== Cer 17:1;O2/22:0 ==

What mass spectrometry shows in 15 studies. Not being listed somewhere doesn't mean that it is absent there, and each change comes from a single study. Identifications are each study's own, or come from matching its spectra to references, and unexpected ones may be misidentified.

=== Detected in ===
- liver (Mus musculus) — 3 studies
- blood plasma (Mus musculus) — 3 studies
- ear skin (Mus musculus) — 2 studies
- skeletal muscle (Danio rerio) — 1 study
- whole body (Haemonchus contortus) — 1 study
- bone (Homo sapiens) — 1 study
- blood plasma (Homo sapiens) — 1 study
- MIA PaCa-2 cells (Homo sapiens) — 1 study
- adrenal gland (Mus musculus) — 1 study
- small intestine (Mus musculus) — 1 study
- heart (Mus musculus) — 1 study
- heart ventricle (Mus musculus) — 1 study
- bone marrow-derived macrophages (Mus musculus) — 1 study
- brain (Mus musculus) — 1 study

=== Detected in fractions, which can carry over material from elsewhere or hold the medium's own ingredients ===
- skeletal muscle, mitochondria (Homo sapiens) — 1 study
- kidney cortex, mitochondria (Rattus norvegicus) — 1 study

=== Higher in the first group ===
- Spade vs wild type at 8 weeks, in ear skin of mice at 8 weeks of age: 2.1x (n=4)
- Spade vs wild type at 10 weeks, in ear skin of mice at 10 weeks of age: 2.3x (n=3)

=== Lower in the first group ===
- swim training (4 weeks) vs non-swimming, in blood plasma of adult male FVB/N mice: 2x (n=6)
- alkylglycerol diet vs standard chow, in non-transgenic mice, in blood plasma of 26-week-old female mice: 2.2x (n=11)
- alkylglycerol diet vs standard chow, in dilated cardiomyopathy, in blood plasma of 26-week-old male mice: 1.7x (n=8)
- streptozotocin-induced diabetes (16 weeks) vs non-diabetic vehicle, in blood plasma of adult male FVB/NJ mice: 1.8x (n=6)
- LPS plus IFNγ vs untreated, in bone marrow-derived macrophages from mice: 2.5x (n=4)
- alkylglycerol diet vs standard chow, in dilated cardiomyopathy, in ventricles of 26-week-old female mice: 1.6x (n=7)
- Fads2 knockout vs wild type, in liver of 8-10 week old male C57BL/6J mice: 2x (n=3)